== Mus musculus Nsmce2 E3 SUMO-protein ligase NSE2 ==

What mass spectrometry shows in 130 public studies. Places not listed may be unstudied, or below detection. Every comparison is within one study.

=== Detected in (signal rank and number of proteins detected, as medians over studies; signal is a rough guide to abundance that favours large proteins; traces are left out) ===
- spinal cord stem cell cultures	#2200 of 7700 (1 study)
- glomerulus	#2400 of 6300 (1 study)
- hepatoma cells	#2800 of 8600 (1 study)
- muscle stem cells	#2600 of 6900 (1 study)
- mIMCD3 cells	#2300 of 5400 (1 study)
- anterior presomitic mesoderm	#2800 of 7500 (1 study)
- posterior presomitic mesoderm	#2900 of 7400 (1 study)
- somites	#2900 of 7500 (1 study)
- MIN6 cells	#3100 of 8300 (1 study)
- immortalized bone marrow-derived macrophages	#2700 of 6300 (1 study)
- round spermatids	#2700 of 6100 (2 studies, 2400 to 3100)
- embryonic stem cells	#2700 of 5900 (14 studies, middle half 2500 to 3400)
- activated CD4+ T cells	#2500 of 4600 (2 studies, 2300 to 2700)
- BMA3.1A7 cells	#2800 of 5500 (1 study)
- spermatocytes	#3100 of 7000 (1 study)
- embryonic fibroblasts	#3100 of 6600 (12 studies, middle half 2500 to 4100)
- naive CD4+ T cells	#2600 of 4500 (1 study)
- Neuro-2a cells	#3300 of 7200 (2 studies, 2400 to 4100)
- NIH-3T3 cells	#3200 of 6800 (2 studies, 2900 to 3500)
- blood progenitor cells	#3500 of 8300 (1 study)
- MH22a cells	#3200 of 6300 (1 study)
- spinal cord macrophages	#3700 of 8400 (1 study)
- lineage-negative bone marrow cells	#2600 of 4000 (1 study)
- ML-1 cells	#3500 of 7000 (1 study)
- lymph node T cells	#3500 of 7000 (1 study)
- blood myeloid cells	#3300 of 6000 (1 study)
- B16-F10 cells	#3600 of 7400 (1 study)
- lung adenocarcinoma cells	#3100 of 5500 (1 study)
- CD4+ T cells	#3600 of 7100 (5 studies, 2300 to 4800)
- B cells	#3500 of 6800 (2 studies, 3400 to 3600)
- J774A.1 cells	#3300 of 5900 (1 study)
- LLC cells	#3200 of 5500 (1 study)
- pluripotent stem cells	#3700 of 7000 (1 study)
- CD8+ T cells	#3600 of 6800 (9 studies, middle half 3200 to 4300)
- pancreatic cancer cells	#3700 of 7100 (1 study)
- intestinal crypts	#2800 of 4100 (1 study)
- embryo head	#3800 of 7400 (1 study)
- embryo	#3400 of 5700 (1 study)
- thymus	#4000 of 7900 (2 studies, 3400 to 4700)
- hematopoietic progenitor cells	#3700 of 6600 (1 study)
- spleen B cells	#3500 of 5900 (2 studies, 3500 to 3600)
- testis	#4100 of 7800 (4 studies, 3400 to 5200)
- marginal zone B cells	#3200 of 4900 (1 study)
- splenic marginal zone B cells	#3300 of 4900 (1 study)
- retinal progenitor cells	#3200 of 4700 (1 study)
- MEF cells	#3300 of 5100 (1 study)
- gastruloids	#3300 of 5000 (1 study)
- Th17 cells	#3700 of 6000 (1 study)
- cortical neurons	#4000 of 6900 (1 study)
- neuroblastoma tumor	#4300 of 8200 (2 studies, 4100 to 4600)
- microglia	#4100 of 7200 (4 studies, 3900 to 4400)
- small cell lung cancer cells	#3600 of 5700 (1 study)
- MutuDC cells	#3500 of 5200 (1 study)
- Th2 cells	#4100 of 7200 (2 studies, 3900 to 4400)
- RAW264.7 cells	#3900 of 6200 (1 study)
- spleen	#4500 of 8100 (5 studies, 3500 to 5600)
- BV-2 cells	#3900 of 6200 (3 studies, 2600 to 4800)
- T cells	#4100 of 6800 (2 studies, 4000 to 4200)
- γδT17 cells	#3900 of 6100 (1 study)
- IMG microglial cells	#4500 of 7700 (2 studies, 3800 to 5200)
- Hepa 1-6 cells	#4500 of 7800 (1 study)
- spermatogonia	#4400 of 7300 (1 study)
- head	#4000 of 5800 (1 study)
- primary myoblasts	#4100 of 6000 (1 study)
- C2C12 cells	#4500 of 7200 (1 study)
- E0771 cells	#4200 of 6000 (1 study)
- bone marrow inflammatory monocytes	#4500 of 6700 (1 study)
- liver	#4400 of 6500 (3 studies, 2800 to 7200)
- cytotoxic T cells	#4500 of 6700 (4 studies, 3800 to 4600)
- activated B cells	#4900 of 7800 (2 studies, 4500 to 5400)
- podocytes	#5000 of 7400 (1 study)
- retina	#5400 of 7700 (1 study)

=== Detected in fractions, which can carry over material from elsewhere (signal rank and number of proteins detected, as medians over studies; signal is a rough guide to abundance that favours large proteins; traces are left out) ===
- embryonic stem cells, chromatin	#1100 of 5400 (2 studies, 560 to 1700)
- embryonic stem cells, nucleus	#1900 of 6700 (1 study)

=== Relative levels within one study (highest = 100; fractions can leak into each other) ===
- fractions of neural stem cells: nucleus 100, whole 54, cytosol 26

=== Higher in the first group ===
- Myc knockout vs control [splenic follicular B cells from mice, sorted and activated in culture with anti-IgM and IL-4 for 24 h]: 2× (n=3)
- 2i + LIF medium vs serum + LIF medium [chromatin purified by SPACE from 46C mouse embryonic stem cells]: 1.8× (n=2)
- 96 h vs 0 h [mouse embryonic stem cell-derived gastruloids]: 1.7× (n=3)
- 120 h vs 0 h [mouse embryonic stem cell-derived gastruloids]: 1.6× (n=3)
- CCl4 vs olive oil control [liver of male C57BL/6 mice]: 1.4× (n=3)
- osmotic stress (sucrose 450 mosm/L, 24 h) vs control medium, both mock transfected [mouse embryonic fibroblast (MEF) cells]: 1.7× (n=5)
- osmotic stress (sucrose 450 mosm/L, 24 h) vs control medium, both Bpgm knockdown [mouse embryonic fibroblast (MEF) cells]: 2.3× (n=5)
- Mettl9 knockout vs wild type [neural stem cells differentiated in culture from mouse E14 embryonic stem cells]: quantified only in Mettl9 KO (n=3)
- cerulein-induced acute pancreatitis vs sham [pancreas of mice]: 1.6× (n=6)
- IFN-γ activation vs resting [phagosomes isolated from RAW264.7 mouse macrophages]: quantified only in IFN-γ (n=3)

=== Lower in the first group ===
- anti-IgM (40 h) vs naive [B cells purified from lymph nodes of adult C57BL/6 mice]: 1.5× (n=3)
- midostaurin (100 nM, 24 h) vs untreated [subcellular fractions of mouse Ba/F3 cells expressing FLT3-ITD in the juxtamembrane domain]: 1.9× (n=3)
- Ant2 knockout vs wild type [CD8 T cells from spleen of mice]: quantified only in Wild type (n=5)
- CYLD-deficient vs wild-type, day 3 of reprogramming [mouse embryonic fibroblasts and early iPSC colonies during reprogramming with Yamanaka factors]: 1.6× (n=3)
- epiblast-like cells (48 h differentiation) vs naive embryonic stem cells, both wild type [epiblast-like cells differentiated for 48 h from mouse J1 embryonic stem cells vs naive mouse J1 embryonic stem cells cultured in 2i/LIF]: 1.6× (n=3)
- IgE, IL-4 and IL-33 vs untreated [cultured primary mouse mast cells]: 1.6× (n=4)

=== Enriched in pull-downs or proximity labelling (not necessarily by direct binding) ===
- HA-IKZF1 wild-type pull-down vs control cells pull-down [anti-HA pull-downs from mouse B3 pre-B cells]: 18× (n=3)

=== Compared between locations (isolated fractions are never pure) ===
- nucleus vs whole cell input [mouse neural stem cells]: 1.8× higher (n=4)
- nucleus vs cytosol [mouse neural stem cells]: 3.7× higher (n=4)